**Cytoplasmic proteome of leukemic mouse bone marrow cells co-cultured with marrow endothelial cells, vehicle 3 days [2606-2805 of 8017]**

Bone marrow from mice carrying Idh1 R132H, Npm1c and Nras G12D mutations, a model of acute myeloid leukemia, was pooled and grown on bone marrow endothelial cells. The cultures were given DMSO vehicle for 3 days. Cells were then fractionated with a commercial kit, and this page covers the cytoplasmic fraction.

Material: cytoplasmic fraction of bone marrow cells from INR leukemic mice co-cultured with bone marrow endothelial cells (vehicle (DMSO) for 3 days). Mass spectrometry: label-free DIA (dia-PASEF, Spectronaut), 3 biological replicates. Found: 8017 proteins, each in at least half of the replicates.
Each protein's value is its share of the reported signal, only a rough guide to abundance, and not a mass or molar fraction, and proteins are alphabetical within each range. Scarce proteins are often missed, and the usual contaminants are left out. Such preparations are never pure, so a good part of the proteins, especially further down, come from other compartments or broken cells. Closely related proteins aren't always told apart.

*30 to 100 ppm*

| gene | name | annotated in |
| --- | --- | --- |
| Aak1 | AP2-associated protein kinase 1 | cell membrane and membrane |
| Add3 | Gamma-adducin | cytoplasm and cytoskeleton |
| Akap10 | A-kinase anchor protein 10, mitochondrial | mitochondrion and membrane |
| Akap9 | A-kinase anchor protein 9 | Golgi and cytoplasm |
| Aldh1b1 | Aldehyde dehydrogenase X, mitochondrial | mitochondrion |
| Alkbh3 | Alpha-ketoglutarate-dependent dioxygenase alkB homolog 3 | nucleus and cytoplasm |
| Arfgef1 | Brefeldin A-inhibited guanine nucleotide-exchange protein 1 | cytoplasm and perinuclear region |
| Arrb1 | Beta-arrestin-1 | cytoplasm and nucleus |
| Ate1 | Arginyl-tRNA--protein transferase 1 | nucleus and cytoplasm |
| Atp2a2 | Sarcoplasmic/endoplasmic reticulum calcium ATPase 2 | endoplasmic reticulum and sarcoplasmic reticulum membrane |
| Atrip | ATR-interacting protein | nucleus |
| Bicd2 | Protein bicaudal D homolog 2 | Golgi and cytoplasm |
| Bmp2k | BMP-2-inducible protein kinase | nucleus |
| Ccdc9 | Coiled-coil domain-containing protein 9 |  |
| Cdk9 | Cyclin-dependent kinase 9 | nucleus and cytoplasm |
| Cdkn1a | Cyclin-dependent kinase inhibitor 1 | cytoplasm and nucleus |
| Cdkn1b | Cyclin-dependent kinase inhibitor 1B | nucleus and cytoplasm |
| Cdkn2aipnl | CDKN2AIP N-terminal-like protein |  |
| Ciao1 | Probable cytosolic iron-sulfur protein assembly protein CIAO1 | cytoplasm |
| Cnot10 | CCR4-NOT transcription complex subunit 10 | cytoplasm and nucleus |
| Cog3 | Conserved oligomeric Golgi complex subunit 3 | Golgi |
| Cog6 | Conserved oligomeric Golgi complex subunit 6 | Golgi |
| Colgalt1 | Procollagen galactosyltransferase 1 | endoplasmic reticulum |
| Coro2a | Coronin-2A |  |
| Cpq | Carboxypeptidase Q | endoplasmic reticulum and Golgi |
| Cst7 | Cystatin-F | secreted |
| Ctr9 | RNA polymerase-associated protein CTR9 homolog | nucleus |
| Cwc22 | Pre-mRNA-splicing factor CWC22 homolog | nucleus |
| Cyb5r4 | Cytochrome b5 reductase 4 | endoplasmic reticulum |
| D8Ertd738e | Leydig cell tumor 10 kDa protein homolog |  |
| Dbn1 | Drebrin | cytoplasm and cell projection |
| Ddah2 | Putative hydrolase DDAH2 | cytoplasm and mitochondrion |
| Decr1 | 2,4-dienoyl-CoA reductase [(3E)-enoyl-CoA-producing], mitochondrial | mitochondrion |
| Dgkz | Diacylglycerol kinase zeta | nucleus and cytoplasm |
| Dph7 | Diphthine methyltransferase |  |
| Dynll2 | Dynein light chain 2, cytoplasmic | cytoplasm and cytoskeleton |
| Eed | Polycomb protein EED | nucleus and chromosome |
| Eif4e2 | Eukaryotic translation initiation factor 4E type 2 | cytoplasm and p-body |
| Eif4g3 | Eukaryotic translation initiation factor 4 gamma 3 |  |
| Evi5 | Ecotropic viral integration site 5 protein | nucleus and cytoplasm |
| Exoc7 | Exocyst complex component 7 | cytoplasm and cytosol |
| Eya3 | Protein phosphatase EYA3 | cytoplasm and nucleus |
| Fam162a | Protein FAM162A | mitochondrion |
| Far1 | Fatty acyl-CoA reductase 1 | peroxisome |
| Fbxl8 | F-box/LRR-repeat protein 8 |  |
| Fhod1 | FH1/FH2 domain-containing protein 1 | cytoplasm and cytosol |
| Frmd8 | FERM domain-containing protein 8 | cytoplasm and cytosol |
| Galc | Galactocerebrosidase | lysosome |
| Gbp7 | Guanylate-binding protein 7 | cytoplasmic vesicle membrane |
| Gca | Grancalcin | cytoplasm and cytoplasmic granule membrane |
| Gins2 | DNA replication complex GINS protein PSF2 | nucleus and chromosome |
| Gla | Alpha-galactosidase A | lysosome |
| Gtf2a2 | Transcription initiation factor IIA subunit 2 | nucleus |
| Gtf2b | Transcription initiation factor IIB | nucleus and chromosome |
| Hacl1 | 2-hydroxyacyl-CoA lyase 1 | peroxisome |
| Hagh | Hydroxyacylglutathione hydrolase, mitochondrial | mitochondrion and cytoplasm |
| Hdac3 | Histone deacetylase 3 | nucleus and chromosome |
| Hdac4 | Histone deacetylase 4 | nucleus and cytoplasm |
| Hnrnpll | Heterogeneous nuclear ribonucleoprotein L-like |  |
| Hsd17b10 | 3-hydroxyacyl-CoA dehydrogenase type-2 | mitochondrion |
| Hsd17b11 | Estradiol 17-beta-dehydrogenase 11 | endoplasmic reticulum and lipid droplet |
| Ifrd2 | Interferon-related developmental regulator 2 |  |
| Irf9 | Interferon regulatory factor 9 | nucleus |
| Irgq | Immunity-related GTPase family Q protein | lysosome and cytoplasmic vesicle |
| Kat7 | Histone acetyltransferase KAT7 | nucleus and chromosome |
| Kdm1a | Lysine-specific histone demethylase 1A | nucleus and chromosome |
| Kifbp | KIF-binding protein | cytoplasm and cytoskeleton |
| Klc2 | Kinesin light chain 2 | cytoplasm and cytoskeleton |
| Kti12 | Protein KTI12 homolog |  |
| Lage3 | EKC/KEOPS complex subunit Lage3 | cytoplasm and nucleus |
| Lamtor4 | Ragulator complex protein LAMTOR4 | lysosome |
| Lin7c | Protein lin-7 homolog C | cell membrane and basolateral cell membrane |
| Lipa | Lysosomal acid lipase/cholesteryl ester hydrolase | lysosome |
| Lrrfip2 | Leucine-rich repeat flightless-interacting protein 2 |  |
| Macir | Macrophage immunometabolism regulator | cytoplasm and cell projection |
| Maea | E3 ubiquitin-protein transferase MAEA | cytoplasm and nucleus |
| Marcks | Myristoylated alanine-rich C-kinase substrate | cell membrane and cytoplasm |
| Mark3 | MAP/microtubule affinity-regulating kinase 3 | cell membrane and cell projection |
| Mnat1 | CDK-activating kinase assembly factor MAT1 | nucleus |
| Mndal | Myeloid cell nuclear differentiation antigen-like protein | nucleus |
| Mtmr2 | Phosphatidylinositol-3,5-bisphosphate 3-phosphatase MTMR2 | cytoplasm and early endosome membrane |
| Mtor | Serine/threonine-protein kinase mTOR | lysosome and endoplasmic reticulum |
| Mycbp2 | E3 ubiquitin-protein ligase MYCBP2 | nucleus and cell projection |
| Naa30 | N-alpha-acetyltransferase 30 | cytoplasm and nucleus |
| Nadk | NAD kinase |  |
| Napg | Gamma-soluble NSF attachment protein | membrane and Golgi |
| Ncapg2 | Condensin-2 complex subunit G2 | nucleus |
| Nedd1 | Protein NEDD1 | cytoplasm and cytoskeleton |
| Nelfa | Negative elongation factor A | nucleus |
| Nfkb1 | Nuclear factor NF-kappa-B p105 subunit | cytoplasm and nucleus |
| Nopchap1 | NOP protein chaperone 1 | nucleus |
| Nup160 | Nuclear pore complex protein Nup160 | nucleus and nuclear pore complex |
| Oard1 | ADP-ribose glycohydrolase OARD1 | nucleus and nucleoplasm |
| Ogdh | 2-oxoglutarate dehydrogenase complex component E1 | mitochondrion and nucleus |
| Osbpl9 | Oxysterol-binding protein-related protein 9 | late endosome membrane and Golgi |
| Pan3 | PAN2-PAN3 deadenylation complex subunit Pan3 | cytoplasm and p-body |
| Pde4d | 3',5'-cyclic-AMP phosphodiesterase 4D | cytoplasm and membrane |
| Pdrg1 | p53 and DNA damage-regulated protein 1 | cytoplasm |
| Pecam1 | Platelet endothelial cell adhesion molecule | cell membrane and membrane raft |
| Pelo | Protein pelota homolog | cytoplasm |
| Pip4k2c | Phosphatidylinositol 5-phosphate 4-kinase type-2 gamma | endoplasmic reticulum and cytoplasm |
| Pir | Pirin | nucleus and cytoplasm |
| Plcb3 | 1-phosphatidylinositol 4,5-bisphosphate phosphodiesterase beta-3 | cytoplasm and membrane |
| Plcg1 | 1-phosphatidylinositol 4,5-bisphosphate phosphodiesterase gamma-1 | cell projection and lamellipodium |
| Plscr3 | Phospholipid scramblase 3 | mitochondrion and nucleus |
| Pnpla2 | Patatin-like phospholipase domain-containing protein 2 | lipid droplet and cell membrane |
| Pole | DNA polymerase epsilon catalytic subunit A | nucleus |
| Polr2d | DNA-directed RNA polymerase II subunit RPB4 | nucleus |
| Pomp | Proteasome maturation protein | cytoplasm and cytosol |
| Ppcs | Phosphopantothenate--cysteine ligase |  |
| Ppil3 | Peptidyl-prolyl cis-trans isomerase-like 3 |  |
| Ppp2ca | Serine/threonine-protein phosphatase 2A catalytic subunit alpha isoform | cytoplasm and nucleus |
| Ppp3r1 | Calcineurin subunit B type 1 | cytoplasm and cytosol |
| Prkar2a | cAMP-dependent protein kinase type II-alpha regulatory subunit | cytoplasm and cell membrane |
| Prkd2 | Serine/threonine-protein kinase D2 | cytoplasm and cell membrane |
| Prmt7 | Protein arginine N-methyltransferase 7 | cytoplasm and cytosol |
| Prpf38a | Pre-mRNA-splicing factor 38A | nucleus |
| Psmd10 | 26S proteasome non-ATPase regulatory subunit 10 | cytoplasm and nucleus |
| Pus7l | Pseudouridylate synthase PUS7L |  |
| Qtrt2 | Queuine tRNA-ribosyltransferase accessory subunit 2 | cytoplasm and mitochondrion |
| Rab4b | Ras-related protein Rab-4B | cell membrane and early endosome membrane |
| Rabepk | Rab9 effector protein with kelch motifs | cytoplasm and endosome membrane |
| Ralgapb | Ral GTPase-activating protein subunit beta |  |
| Ranbp10 | Ran-binding protein 10 | cytoplasm and nucleus |
| Rasa3 | Ras GTPase-activating protein 3 |  |
| Rasip1 | Ras-interacting protein 1 | cytoplasm and perinuclear region |
| Rbbp5 | Retinoblastoma-binding protein 5 | nucleus |
| Rbck1 | RanBP-type and C3HC4-type zinc finger-containing protein 1 |  |
| Rbl1 | Retinoblastoma-like protein 1 | nucleus |
| Rbm47 | RNA-binding protein 47 | nucleus and cytoplasm |
| Rbm5 | RNA-binding protein 5 | nucleus |
| Rbms1 | RNA-binding motif, single-stranded-interacting protein 1 | nucleus |
| Renbp | N-acylglucosamine 2-epimerase |  |
| Rin3 | Ras and Rab interactor 3 | cytoplasm and cytoplasmic vesicle |
| Riox2 | Ribosomal oxygenase 2 | nucleus and nucleolus |
| Ripk2 | Receptor-interacting serine/threonine-protein kinase 2 | cytoplasm and cell membrane |
| Rps6kb2 | Ribosomal protein S6 kinase beta-2 | cytoplasm and nucleus |
| Rufy1 | RUN and FYVE domain-containing protein 1 | early endosome membrane |
| Sbno2 | Protein strawberry notch homolog 2 |  |
| Scaf4 | SR-related and CTD-associated factor 4 | nucleus |
| Sec22b | Vesicle-trafficking protein SEC22b | endoplasmic reticulum and Golgi |
| Sec24a | Protein transport protein Sec24A | cytoplasmic vesicle and copii-coated vesicle membrane |
| Sephs2 | Selenide, water dikinase 2 |  |
| Shc1 | SHC-transforming protein 1 | cytoplasm and cell junction |
| Shcbp1 | SHC SH2 domain-binding protein 1 | midbody and cytoplasm |
| Sik3 | Serine/threonine-protein kinase SIK3 | cytoplasm |
| Slbp | Histone RNA hairpin-binding protein | cytoplasm and nucleus |
| Smad4 | Mothers against decapentaplegic homolog 4 | cytoplasm and nucleus |
| Smarcb1 | SWI/SNF-related matrix-associated actin-dependent regulator of chromatin subfamily B member 1 | nucleus |
| Smndc1 | Survival of motor neuron-related-splicing factor 30 | nucleus and cajal body |
| Snap47 | Synaptosomal-associated protein 47 | endomembrane system and cytoplasm |
| Snx15 | Sorting nexin-15 | cytoplasm and membrane |
| Sp110 | Sp110 nuclear body protein | nucleus |
| Srgap2 | SLIT-ROBO Rho GTPase-activating protein 2 | cell membrane and cell projection |
| Ssr1 | Translocon-associated protein subunit alpha | endoplasmic reticulum |
| Stag1 | Cohesin subunit SA-1 | nucleus and chromosome |
| Stam2 | Signal transducing adapter molecule 2 | cytoplasm and early endosome membrane |
| Strn | Striatin | cytoplasm and membrane |
| Strn4 | Striatin-4 | cytoplasm and membrane |
| Stx7 | Syntaxin-7 | early endosome membrane |
| Suz12 | Polycomb protein Suz12 | nucleus and chromosome |
| Svil | Supervillin | cell membrane and cytoplasm |
| Swi5 | DNA repair protein SWI5 homolog | nucleus |
| Tarbp1 | tRNA (guanosine(18)-2'-O)-methyltransferase TARBP1 |  |
| Tbc1d1 | TBC1 domain family member 1 | nucleus |
| Tbc1d5 | TBC1 domain family member 5 | endosome membrane and cytoplasmic vesicle |
| Tbcel | Tubulin-specific chaperone cofactor E-like protein | cytoplasm and cytoskeleton |
| Tbk1 | Serine/threonine-protein kinase TBK1 | cytoplasm |
| Tbpl1 | TATA box-binding protein-like 1 | cytoplasm and nucleus |
| Tdrd3 | Tudor domain-containing protein 3 | cytoplasm and nucleus |
| Tgtp2/Tgtp1 | T-cell-specific guanine nucleotide triphosphate-binding protein 2 | cytoplasm and endoplasmic reticulum |
| Themis2 | Protein THEMIS2 | nucleus and cytoplasm |
| Tifab | TRAF-interacting protein with FHA domain-containing protein B |  |
| Tle5 | TLE family member 5 | nucleus |
| Tmem43 | Transmembrane protein 43 | endoplasmic reticulum and nucleus |
| Tns1 | Tensin-1 | cell surface and cell junction |
| Tns3 | Tensin-3 | cell junction and focal adhesion |
| Tpm2 | Tropomyosin beta chain | cytoplasm and cytoskeleton |
| Trappc11 | Trafficking protein particle complex subunit 11 | Golgi |
| Trappc4 | Trafficking protein particle complex subunit 4 | postsynaptic cell membrane and Golgi |
| Trim16 | Tripartite motif-containing protein 16 | cytoplasm |
| Trim21 | E3 ubiquitin-protein ligase TRIM21 | cytoplasm and cytoplasmic vesicle |
| Tsc22d3 | TSC22 domain family protein 3 | cytoplasm and nucleus |
| Tubb1 | Tubulin beta-1 chain | cytoplasm and cytoskeleton |
| Tubgcp4 | Gamma-tubulin complex component 4 | cytoplasm and cytoskeleton |
| Txndc12 | Thioredoxin domain-containing protein 12 | endoplasmic reticulum |
| Unc13d | Protein unc-13 homolog D | cytoplasm and membrane |
| Urm1 | Ubiquitin-related modifier 1 | cytoplasm |
| Usp19 | Ubiquitin carboxyl-terminal hydrolase 19 | endoplasmic reticulum |
| Uvrag | UV radiation resistance-associated protein | late endosome and lysosome |
| Vdac2 | Non-selective voltage-gated ion channel VDAC2 | mitochondrion and membrane |
| Vps11 | Vacuolar protein sorting-associated protein 11 homolog | late endosome membrane and lysosome |
| Vps16 | Vacuolar protein sorting-associated protein 16 homolog | late endosome membrane and lysosome |
| Vps26c | Vacuolar protein sorting-associated protein 26C | endosome |
| Vps33b | Vacuolar protein sorting-associated protein 33B | late endosome membrane and lysosome |
| Wdr73 | Integrator complex assembly factor WDR73 | cytoplasm and cytoskeleton |
| Xpo6 | Exportin-6 | nucleus and cytoplasm |
| Zc3h18 | Zinc finger CCCH domain-containing protein 18 | nucleus |
| Zfand6 | AN1-type zinc finger protein 6 | cytoplasm |
| Zwint | Outer kinetochore KNL1 complex subunit ZWINT | nucleus and chromosome |